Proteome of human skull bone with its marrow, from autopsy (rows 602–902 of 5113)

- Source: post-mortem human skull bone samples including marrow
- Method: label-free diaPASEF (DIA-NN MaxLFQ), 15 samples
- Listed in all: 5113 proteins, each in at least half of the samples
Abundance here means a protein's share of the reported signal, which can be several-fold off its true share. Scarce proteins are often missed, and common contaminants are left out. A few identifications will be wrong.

rank	gene	protein_name	share (%)	detected_in
602	OGDH	2-oxoglutarate dehydrogenase complex component E1	0.028	15/15
603	SOD3	Extracellular superoxide dismutase [Cu-Zn]	0.027	15/15
604	CDNF	Cerebral dopamine neurotrophic factor	0.027	15/15
605	RAD23A	UV excision repair protein RAD23 homolog A	0.027	15/15
606	ERH	Enhancer of rudimentary homolog	0.027	15/15
607	RPL36	Large ribosomal subunit protein eL36	0.027	15/15
608	SNRPD3	Small nuclear ribonucleoprotein Sm D3	0.027	15/15
609	ATP5PF	ATP synthase peripheral stalk subunit F6, mitochondrial	0.027	15/15
610	CASP8	Caspase-8	0.027	15/15
611	TGM2	Protein-glutamine gamma-glutamyltransferase 2	0.027	15/15
612	PRPS1	Ribose-phosphate pyrophosphokinase 1	0.027	15/15
613	EPRS1	Bifunctional glutamate/proline--tRNA ligase	0.027	15/15
614	SCCPDH	Saccharopine dehydrogenase-like oxidoreductase	0.027	15/15
615	PSMC2	26S proteasome regulatory subunit 7	0.027	15/15
616	PROC	Vitamin K-dependent protein C	0.027	15/15
617	DARS1	Aspartate--tRNA ligase, cytoplasmic	0.027	15/15
618	MIPEP	Mitochondrial intermediate peptidase	0.027	15/15
619	CTSS	Cathepsin S	0.027	15/15
620	COL5A2	Collagen alpha-2(V) chain	0.027	15/15
621	CEACAM8	Cell adhesion molecule CEACAM8	0.027	15/15
622	HEXA	Beta-hexosaminidase subunit alpha	0.027	15/15
623	ASAH1	Acid ceramidase	0.027	15/15
624	COPB2	Coatomer subunit beta'	0.027	15/15
625	UTRN	Utrophin	0.027	15/15
626	H2AC20/H2AC18	Histone H2A type 2-C	0.027	15/15
627	CCDC183	Coiled-coil domain-containing protein 183	0.027	15/15
628	SRSF7	Serine/arginine-rich splicing factor 7	0.026	15/15
629	EIF3D	Eukaryotic translation initiation factor 3 subunit D	0.026	15/15
630	NAPA	Alpha-soluble NSF attachment protein	0.026	15/15
631	TPP2	Tripeptidyl-peptidase 2	0.026	15/15
632	PSMC4	26S proteasome regulatory subunit 6B	0.026	15/15
633	ETFA	Electron transfer flavoprotein subunit alpha, mitochondrial	0.026	15/15
634	PSMC3	26S proteasome regulatory subunit 6A	0.026	15/15
635	CYC1	Cytochrome c1, heme protein, mitochondrial	0.026	15/15
636	SERPIND1	Heparin cofactor 2	0.026	15/15
637	RBBP4/RBBP7	Histone-binding protein RBBP4	0.026	15/15
638	RPL27A	Large ribosomal subunit protein uL15	0.026	15/15
639	HBE1	Hemoglobin subunit epsilon	0.026	15/15
640	PAICS	Bifunctional phosphoribosylaminoimidazole carboxylase/phosphoribosylaminoimidazole succinocarboxamide synthetase	0.026	15/15
641	COL5A1	Collagen alpha-1(V) chain	0.026	15/15
642	FBLL1	RNA 2'-O-methyltransferase FBLL1	0.026	15/15
643	HADH	Hydroxyacyl-coenzyme A dehydrogenase, mitochondrial	0.026	15/15
644	PSMD14	26S proteasome non-ATPase regulatory subunit 14	0.026	15/15
645	PGM1	Phosphoglucomutase-1	0.026	15/15
646	AKR1A1	Aldo-keto reductase family 1 member A1	0.026	15/15
647	AKR1C3	Aldo-keto reductase family 1 member C3	0.026	15/15
648	CD163	Scavenger receptor cysteine-rich type 1 protein M130	0.026	15/15
649	IMMT	MICOS complex subunit MIC60	0.026	15/15
650	NSF	Vesicle-fusing ATPase	0.026	15/15
651	PRDX4	Peroxiredoxin-4	0.026	15/15
652	UQCRB	Cytochrome b-c1 complex subunit 7	0.026	15/15
653	ARHGAP35	Rho GTPase-activating protein 35	0.025	15/15
654	SAMHD1	Deoxynucleoside triphosphate triphosphohydrolase SAMHD1	0.025	15/15
655	CKAP4	Cytoskeleton-associated protein 4	0.025	15/15
656	TAGLN2	Transgelin-2	0.025	15/15
657	SNRNP70	U1 small nuclear ribonucleoprotein 70 kDa	0.025	15/15
658	CUTA	Protein CutA	0.025	15/15
659	RPL22	Large ribosomal subunit protein eL22	0.025	15/15
660	GYG1	Glycogenin-1	0.025	15/15
661	LBR	Delta(14)-sterol reductase LBR	0.025	15/15
662	CNTNAP1	Contactin-associated protein 1	0.025	13/15
663	RPL23A	Large ribosomal subunit protein uL23	0.025	15/15
664	RPL5	Large ribosomal subunit protein uL18	0.025	15/15
665	SNRPGP15/SNRPG	Putative small nuclear ribonucleoprotein G-like protein 15	0.025	15/15
666	CTSZ	Cathepsin Z	0.025	15/15
667	EIF3A	Eukaryotic translation initiation factor 3 subunit A	0.025	15/15
668	LANCL1	Glutathione S-transferase LANCL1	0.025	15/15
669	CROCC	Rootletin	0.025	15/15
670	ARPC1B	Actin-related protein 2/3 complex subunit 1B	0.025	15/15
671	EEF1D	Elongation factor 1-delta	0.025	15/15
672	PRKDC	DNA-dependent protein kinase catalytic subunit	0.024	15/15
673	AP2A1	AP-2 complex subunit alpha-1	0.024	15/15
674	FCGRT	IgG receptor FcRn large subunit p51	0.024	15/15
675	RANBP1	Ran-specific GTPase-activating protein	0.024	15/15
676	ATP6V1E1	V-type proton ATPase subunit E 1	0.024	15/15
677	HRG	Histidine-rich glycoprotein	0.024	15/15
678	RPL24	Large ribosomal subunit protein eL24	0.024	15/15
679	HEXB	Beta-hexosaminidase subunit beta	0.024	15/15
680	RPS26	Small ribosomal subunit protein eS26	0.024	15/15
681	RSU1	Ras suppressor protein 1	0.024	15/15
682	TMED10	Transmembrane emp24 domain-containing protein 10	0.024	15/15
683	EHD2	EH domain-containing protein 2	0.024	15/15
684	PPA1	Inorganic pyrophosphatase	0.024	15/15
685	CCS	Copper chaperone for superoxide dismutase	0.024	15/15
686	ALOX5AP	Arachidonate 5-lipoxygenase-activating protein	0.024	15/15
687	CFH	Complement factor H	0.024	15/15
688	GPR89A/GPR89B	Golgi pH regulator A	0.024	13/15
689	RPL31	Large ribosomal subunit protein eL31	0.024	15/15
690	GNG12	Guanine nucleotide-binding protein G(I)/G(S)/G(O) subunit gamma-12	0.024	15/15
691	MCM5	DNA replication licensing factor MCM5	0.024	15/15
692	CFAP251	Cilia- and flagella-associated protein 251	0.024	15/15
693	SETX	Probable helicase senataxin	0.024	15/15
694	GATD3	Glutamine amidotransferase-like class 1 domain-containing protein 3, mitochondrial	0.024	15/15
695	COPA	Coatomer subunit alpha	0.024	15/15
696	DDX17	Probable ATP-dependent RNA helicase DDX17	0.024	15/15
697	FUS/TAF15	RNA-binding protein FUS	0.024	15/15
698	USP14	Ubiquitin carboxyl-terminal hydrolase 14	0.024	15/15
699	LAMC1	Laminin subunit gamma-1	0.024	15/15
700	RAB10	Ras-related protein Rab-10	0.024	15/15
701	GPNMB	Transmembrane glycoprotein NMB	0.023	15/15
702	SNX3	Sorting nexin-3	0.023	15/15
703	HNRNPUL2	Heterogeneous nuclear ribonucleoprotein U-like protein 2	0.023	15/15
704	DHX15	ATP-dependent RNA helicase DHX15	0.023	15/15
705	BRD10	Uncharacterized bromodomain-containing protein 10	0.023	15/15
706	SEC11A	Signal peptidase complex catalytic subunit SEC11A	0.023	15/15
707	TSN	Translin	0.023	15/15
708	SOST	Sclerostin	0.023	15/15
709	UBE2O	(E3-independent) E2 ubiquitin-conjugating enzyme	0.023	15/15
710	RPS4Y1/RPS4X	Small ribosomal subunit protein eS4, Y isoform 1	0.023	15/15
711	SNAP23	Synaptosomal-associated protein 23	0.023	15/15
712	FABP3	Fatty acid-binding protein, heart	0.023	15/15
713	HLA-G	HLA class I histocompatibility antigen, alpha chain G	0.023	15/15
714	DYNC1H1	Cytoplasmic dynein 1 heavy chain 1	0.023	15/15
715	PYCARD	Apoptosis-associated speck-like protein containing a CARD	0.023	15/15
716	ACLY	ATP-citrate synthase	0.023	15/15
717	MCM6	DNA replication licensing factor MCM6	0.023	13/15
718	EIF2S1	Eukaryotic translation initiation factor 2 subunit 1	0.023	15/15
719	VDAC3	Non-selective voltage-gated ion channel VDAC3	0.023	15/15
720	PSMB6	Proteasome subunit beta type-6	0.023	15/15
721	GFAP	Glial fibrillary acidic protein	0.023	15/15
722	HNRNPD	Heterogeneous nuclear ribonucleoprotein D0	0.023	15/15
723	DMTN	Dematin	0.023	15/15
724	ALDH9A1	4-trimethylaminobutyraldehyde dehydrogenase	0.023	15/15
725	VWF	von Willebrand factor	0.023	15/15
726	FLNB	Filamin-B	0.023	15/15
727	PCYOX1	Prenylcysteine oxidase 1	0.023	15/15
728	SAA4	Serum amyloid A-4 protein	0.023	15/15
729	HNRNPL	Heterogeneous nuclear ribonucleoprotein L	0.023	15/15
730	SHROOM3	Protein Shroom3	0.023	15/15
731	ENPEP	Glutamyl aminopeptidase	0.023	15/15
732	PGM2	Phosphopentomutase	0.022	15/15
733	GCLM	Glutamate--cysteine ligase regulatory subunit	0.022	15/15
734	NDUFS2	NADH dehydrogenase [ubiquinone] iron-sulfur protein 2, mitochondrial	0.022	14/15
735	SLC25A3	Solute carrier family 25 member 3	0.022	15/15
736	RPL19	Large ribosomal subunit protein eL19	0.022	15/15
737	EEF1B2	Elongation factor 1-beta	0.022	15/15
738	PTPN6	Tyrosine-protein phosphatase non-receptor type 6	0.022	15/15
739	TBCA	Tubulin-specific chaperone A	0.022	15/15
740	CORO1B	Coronin-1B	0.022	15/15
741	RUVBL1	RuvB-like 1	0.022	15/15
742	RPS27/RPS27L	Small ribosomal subunit protein eS27	0.022	15/15
743	AZGP1	Zinc-alpha-2-glycoprotein	0.022	15/15
744	MAP2K3	Dual specificity mitogen-activated protein kinase kinase 3	0.022	15/15
745	EHBP1L1	EH domain-binding protein 1-like protein 1	0.022	15/15
746	ARL8A/ARL8B	ADP-ribosylation factor-like protein 8A	0.022	15/15
747	FKBP2	Peptidyl-prolyl cis-trans isomerase FKBP2	0.022	15/15
748	CTSC	Dipeptidyl peptidase 1	0.022	15/15
749	F10	Coagulation factor X	0.022	15/15
750	VCAN	Versican core protein	0.022	15/15
751	IMPDH2	Inosine-5'-monophosphate dehydrogenase 2	0.022	15/15
752	PSMD6	26S proteasome non-ATPase regulatory subunit 6	0.022	15/15
753	IGHG3	Immunoglobulin heavy constant gamma 3	0.022	15/15
754	PGRMC1	Membrane-associated progesterone receptor component 1	0.022	15/15
755	GFUS	GDP-L-fucose synthase	0.022	15/15
756	UBE2L3	Ubiquitin-conjugating enzyme E2 L3	0.022	15/15
757	HSD17B10	3-hydroxyacyl-CoA dehydrogenase type-2	0.022	15/15
758	CKB	Creatine kinase B-type	0.022	15/15
759	GET3	ATPase GET3	0.022	15/15
760	ITGB1	Integrin beta-1	0.022	15/15
761	PLS3	Plastin-3	0.022	15/15
762	PAFAH1B2	Platelet-activating factor acetylhydrolase IB subunit alpha2	0.022	15/15
763	PRKACA/PRKACB	cAMP-dependent protein kinase catalytic subunit alpha	0.022	15/15
764	HMOX1	Heme oxygenase 1	0.022	15/15
765	AKAP17A	A-kinase anchor protein 17A	0.021	14/15
766	JCHAIN	Immunoglobulin J chain	0.021	15/15
767	NDUFA13	NADH dehydrogenase [ubiquinone] 1 alpha subcomplex subunit 13	0.021	15/15
768	CNDP2	Cytosolic non-specific dipeptidase	0.021	15/15
769	SSR4	Translocon-associated protein subunit delta	0.021	15/15
770	MAPK1	Mitogen-activated protein kinase 1	0.021	15/15
771	AP2B1/AP1B1	AP-2 complex subunit beta	0.021	15/15
772	PLD3	5'-3' exonuclease PLD3	0.021	15/15
773	AKR1B1	Aldo-keto reductase family 1 member B1	0.021	15/15
774	RUVBL2	RuvB-like 2	0.021	15/15
775	CD63	CD63 antigen	0.021	15/15
776	DDB1	DNA damage-binding protein 1	0.021	15/15
777	RPS10	Small ribosomal subunit protein eS10	0.021	15/15
778	ILF3	Interleukin enhancer-binding factor 3	0.021	15/15
779	VAMP4	Vesicle-associated membrane protein 4	0.021	12/15
780	TJP1	Tight junction protein 1	0.021	15/15
781	CKAP2	Cytoskeleton-associated protein 2	0.021	15/15
782	OLFML3	Olfactomedin-like protein 3	0.021	15/15
783	NDUFS3	NADH dehydrogenase [ubiquinone] iron-sulfur protein 3, mitochondrial	0.021	15/15
784	LXN	Latexin	0.021	15/15
785	USP5	Ubiquitin carboxyl-terminal hydrolase 5	0.021	15/15
786	HNRNPR	Heterogeneous nuclear ribonucleoprotein R	0.021	15/15
787	EIF4A3	Eukaryotic initiation factor 4A-III	0.021	15/15
788	CAST	Calpastatin	0.021	15/15
789	PTPA	Serine/threonine-protein phosphatase 2A activator	0.021	15/15
790	ALDH6A1	Methylmalonate-semialdehyde/malonate-semialdehyde dehydrogenase [acylating], mitochondrial	0.021	15/15
791	ADD1	Alpha-adducin	0.021	15/15
792	UBE2I	SUMO-conjugating enzyme UBC9	0.021	15/15
793	GGH	Gamma-glutamyl hydrolase	0.021	15/15
794	EIF3K	Eukaryotic translation initiation factor 3 subunit K	0.021	15/15
795	RAD23B	UV excision repair protein RAD23 homolog B	0.021	15/15
796	ATP5ME	ATP synthase F(0) complex subunit e, mitochondrial	0.021	15/15
797	SRP9	Signal recognition particle 9 kDa protein	0.021	15/15
798	RPL23	Large ribosomal subunit protein uL14	0.021	15/15
799	SKP1	S-phase kinase-associated protein 1	0.021	15/15
800	CNN2	Calponin-2	0.02	15/15
801	RAB43	Ras-related protein Rab-43	0.02	15/15
802	DDX1	ATP-dependent RNA helicase DDX1	0.02	15/15
803	RPS28	Small ribosomal subunit protein eS28	0.02	15/15
804	ATP5PB	ATP synthase peripheral stalk subunit b, mitochondrial	0.02	15/15
805	GSR	Glutathione reductase, mitochondrial	0.02	15/15
806	PSMD2	26S proteasome non-ATPase regulatory subunit 2	0.02	15/15
807	NCF4	Neutrophil cytosol factor 4	0.02	14/15
808	RPIA	Ribose-5-phosphate isomerase	0.02	15/15
809	ARHGAP1	Rho GTPase-activating protein 1	0.02	15/15
810	ATP5MF	ATP synthase F(0) complex subunit f, mitochondrial	0.02	15/15
811	PCBP2	Poly(rC)-binding protein 2	0.02	15/15
812	ANPEP	Aminopeptidase N	0.02	15/15
813	PGLYRP1	Peptidoglycan recognition protein 1	0.02	15/15
814	EZR	Ezrin	0.02	15/15
815	UQCRH	Cytochrome b-c1 complex subunit 6, mitochondrial	0.02	15/15
816	ACTA1	Actin, alpha skeletal muscle	0.02	14/15
817	RPL3	Large ribosomal subunit protein uL3	0.02	15/15
818	NDUFS1	NADH-ubiquinone oxidoreductase 75 kDa subunit, mitochondrial	0.02	15/15
819	GRK3	G protein-coupled receptor kinase 3	0.02	12/15
820	TAX1BP1	Tax1-binding protein 1	0.02	15/15
821	ARPC5	Actin-related protein 2/3 complex subunit 5	0.02	15/15
822	COX6B1	Cytochrome c oxidase subunit 6B1	0.02	15/15
823	NUDT21	Cleavage and polyadenylation specificity factor subunit 5	0.02	15/15
824	PSMA2	Proteasome subunit alpha type-2	0.02	15/15
825	TMEM43	Transmembrane protein 43	0.02	15/15
826	DHX9	ATP-dependent RNA helicase A	0.02	15/15
827	ILF2	Interleukin enhancer-binding factor 2	0.02	15/15
828	HP1BP3	Heterochromatin protein 1-binding protein 3	0.02	15/15
829	STMN1	Stathmin	0.02	15/15
830	DMP1	Dentin matrix acidic phosphoprotein 1	0.02	15/15
831	CFB	Complement factor B	0.02	15/15
832	PSMB3	Proteasome subunit beta type-3	0.02	15/15
833	HARS1	Histidine--tRNA ligase, cytoplasmic	0.02	15/15
834	TFG	Protein TFG	0.02	15/15
835	RPL27	Large ribosomal subunit protein eL27	0.02	15/15
836	EIF3E	Eukaryotic translation initiation factor 3 subunit E	0.019	15/15
837	CD59	CD59 glycoprotein	0.019	15/15
838	ATP5MG	ATP synthase F(0) complex subunit g, mitochondrial	0.019	15/15
839	SPARC	SPARC	0.019	15/15
840	LRRC59	Leucine-rich repeat-containing protein 59	0.019	15/15
841	ESYT1	Extended synaptotagmin-1	0.019	15/15
842	HNRNPH3	Heterogeneous nuclear ribonucleoprotein H3	0.019	15/15
843	AZU1	Azurocidin	0.019	15/15
844	MLEC	Malectin	0.019	15/15
845	PTPRC	Receptor-type tyrosine-protein phosphatase C	0.019	15/15
846	KMT2D	Histone-lysine N-methyltransferase 2D	0.019	15/15
847	ESD	S-formylglutathione hydrolase	0.019	15/15
848	CSPG4	Chondroitin sulfate proteoglycan 4	0.019	15/15
849	DYNLRB1	Dynein light chain roadblock-type 1	0.019	15/15
850	STEAP3	Metalloreductase STEAP3	0.019	14/15
851	SEC24C	Protein transport protein Sec24C	0.019	14/15
852	ADH5	Alcohol dehydrogenase class-3	0.019	15/15
853	RPS17	Small ribosomal subunit protein eS17	0.019	15/15
854	NNT	NAD(P) transhydrogenase, mitochondrial	0.019	15/15
855	KPNB1	Importin subunit beta-1	0.019	15/15
856	TAGLN	Transgelin	0.019	15/15
857	TPR	Nucleoprotein TPR	0.019	15/15
858	SUCLA2	Succinate--CoA ligase [ADP-forming] subunit beta, mitochondrial	0.019	15/15
859	PCBP3/PCBP1/PCBP2	Poly(rC)-binding protein 3	0.019	15/15
860	RAC1	Ras-related C3 botulinum toxin substrate 1	0.019	15/15
861	CLTA	Clathrin light chain A	0.019	15/15
862	NID1	Nidogen-1	0.019	15/15
863	SCARB2	Lysosome membrane protein 2	0.019	15/15
864	DUT	Deoxyuridine 5'-triphosphate nucleotidohydrolase, mitochondrial	0.019	15/15
865	RPL17	Large ribosomal subunit protein uL22	0.019	15/15
866	PRPS2/PRPS1	Ribose-phosphate pyrophosphokinase 2	0.019	15/15
867	PSMC6	26S proteasome regulatory subunit 10B	0.018	15/15
868	ATP6V1B1/ATP6V1B2	V-type proton ATPase subunit B, kidney isoform	0.018	15/15
869	SDHB	Succinate dehydrogenase [ubiquinone] iron-sulfur subunit, mitochondrial	0.018	15/15
870	TRIM28	Transcription intermediary factor 1-beta	0.018	15/15
871	LSM3	U6 snRNA-associated Sm-like protein LSm3	0.018	15/15
872	PROS1	Vitamin K-dependent protein S	0.018	15/15
873	OMD	Osteomodulin	0.018	15/15
874	MCM4	DNA replication licensing factor MCM4	0.018	15/15
875	HSPG2	Basement membrane-specific heparan sulfate proteoglycan core protein	0.018	15/15
876	STAT3	Signal transducer and activator of transcription 3	0.018	15/15
877	TMED5	Transmembrane emp24 domain-containing protein 5	0.018	15/15
878	TRIM71	E3 ubiquitin-protein ligase TRIM71	0.018	12/15
879	DDAH2	Putative hydrolase DDAH2	0.018	15/15
880	MYO1F	Unconventional myosin-If	0.018	15/15
881	C1QBP	Complement component 1 Q subcomponent-binding protein, mitochondrial	0.018	15/15
882	VASP	Vasodilator-stimulated phosphoprotein	0.018	15/15
883	S100A13	Protein S100-A13	0.018	15/15
884	CAVIN1	Caveolae-associated protein 1	0.018	15/15
885	TPM2	Tropomyosin beta chain	0.018	15/15
886	RBM8A	RNA-binding protein 8A	0.018	15/15
887	CALD1	Caldesmon	0.018	15/15
888	TCP11L1	T-complex protein 11-like protein 1	0.018	13/15
889	RPL13A	Large ribosomal subunit protein uL13	0.018	15/15
890	PFDN6	Prefoldin subunit 6	0.018	15/15
891	HSPA4	Heat shock 70 kDa protein 4	0.018	15/15
892	EIF3F	Eukaryotic translation initiation factor 3 subunit F	0.018	15/15
893	MATR3	Matrin-3	0.018	15/15
894	MIER1	Mesoderm induction early response protein 1	0.018	14/15
895	DDX3X/DDX3Y	ATP-dependent RNA helicase DDX3X	0.018	15/15
896	BLVRA	Biliverdin reductase A	0.018	15/15
897	HSD17B4	Peroxisomal multifunctional enzyme type 2	0.018	15/15
898	SERPINH1	Serpin H1	0.018	15/15
899	CDC37	Hsp90 co-chaperone Cdc37	0.018	15/15
900	U2AF2	Splicing factor U2AF 65 kDa subunit	0.018	15/15
901	ALDH4A1	Delta-1-pyrroline-5-carboxylate dehydrogenase, mitochondrial	0.018	15/15
902	NDUFV1	NADH dehydrogenase [ubiquinone] flavoprotein 1, mitochondrial	0.018	15/15